Title: Saccharomyces cerevisiae ARC35 Actin-related protein 2/3 complex subunit 2

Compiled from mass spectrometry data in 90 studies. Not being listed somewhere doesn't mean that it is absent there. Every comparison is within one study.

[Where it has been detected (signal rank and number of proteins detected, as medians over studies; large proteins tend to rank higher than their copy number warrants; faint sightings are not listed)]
- meiotic cells	no. 620 of 2600 (1 study)
- cultured cells	no. 690 of 3000 (79 studies, middle half 580 to 880)
- colonies	no. 780 of 2500 (1 study)

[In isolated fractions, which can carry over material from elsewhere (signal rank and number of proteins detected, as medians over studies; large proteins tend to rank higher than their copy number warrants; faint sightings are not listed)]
- cultured cells, 78,000 g pellet	no. 330 of 2800 (1 study)
- cultured cells, nucleus	no. 500 of 3400 (1 study)
- cultured cells, 24,000 g pellet	no. 540 of 3400 (1 study)
- cultured cells, soluble fraction	no. 410 of 1800 (1 study)
- cultured cells, cytosol	no. 510 of 2600 (1 study)
- cultured cells, 1,000 g pellet	no. 740 of 3900 (1 study)
- cultured cells, 12,000 g pellet	no. 740 of 3600 (1 study)
- cultured cells, mitochondria	no. 730 of 3000 (3 studies, 690 to 860)
- cultured cells, 3,000 g pellet	no. 910 of 3900 (1 study)
- cultured cells, insoluble fraction	no. 840 of 3300 (1 study)
- cultured cells, 6,000 g pellet	no. 950 of 4000 (1 study)
- cultured cells, chromatin	no. 1100 of 4300 (2 studies, 1000 to 1200)

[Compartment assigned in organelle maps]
- actin-associated	yeast cells
- actin cytoskeleton	yeast cells

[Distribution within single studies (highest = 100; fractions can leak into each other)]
- fractions of cultured cells: whole 100, crude membranes 92, carbonate-washed membranes 44, ER membranes, Rtn1 immunoisolation 24
- fractions of cultured cells: 78,000 g pellet 100, cytosol 77, 1,000 g pellet 66, 24,000 g pellet 62, down to 6,000 g pellet 46

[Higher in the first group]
- tunicamycin (4 h) vs untreated, in wild-type Saccharomyces cerevisiae cells grown in SCD medium: 1.6x (n=4)
- 42 °C for 30 min vs 25 °C, in soluble fraction of Saccharomyces cerevisiae cultures: 1.7x (n=6)
- 37 °C for 30 min then recovery at 25 °C vs 25 °C, in soluble fraction of Saccharomyces cerevisiae cultures: 2.3x (n=3)
- 42 °C for 60 min vs 25 °C, Hsf1-depleted Msn2/4-deleted cells, in Saccharomyces cerevisiae cells: 1.6x (n=3)
- 37 °C for 60 min vs 25 °C, Hsf1-depleted Msn2/4-deleted cells, in Saccharomyces cerevisiae cells: 1.8x (n=3)
- Hsf1 depletion with Msn2/Msn4 deletion vs wild type, at 37 °C for 60 min, in Saccharomyces cerevisiae cells: 1.9x (n=3)
- 37 °C vs 23 °C in wild type, in mitochondria isolated from Saccharomyces cerevisiae YPH499 cells: 2x (n=4)

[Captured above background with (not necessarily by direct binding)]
- wild-type uS5-FTP pull-down vs FTP alone, in FTP affinity purifications from Saccharomyces cerevisiae cells: quantified only in uS5 wild type (n=4)
- Mcm4-GFP pull-down vs untagged control, both untreated, in GFP-trap pull-downs from Saccharomyces cerevisiae W303 cells: 3.3x (n=4)

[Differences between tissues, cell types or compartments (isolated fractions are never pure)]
- pellet vs supernatant fraction, unstressed, in high-speed sedimentation fractions of cross-linked lysate of Saccharomyces cerevisiae cells expressing Myc-tagged Tpk3: 4.5x lower (n=3)
- Elo3-isolated ER membranes vs whole cell lysate, in Saccharomyces cerevisiae cells expressing Elo3 bait grown in SCD complete medium: 1.7x lower (n=3)
- Rtn1-isolated ER membranes vs whole cell lysate, in Saccharomyces cerevisiae cells expressing Rtn1 bait grown in SCD complete medium: 1.5x lower (n=3)

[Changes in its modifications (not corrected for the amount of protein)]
- T155 phosphorylation (P53731): rapamycin for 1 h vs untreated, in npr1 deletion cells, in Saccharomyces cerevisiae cells grown in synthetic dextrose complete medium: 1.5x higher (n=3)
- T155 phosphorylation (P53731): starvation vs exponential growth, in Saccharomyces cerevisiae BY4741 cells: 13x higher (n=2)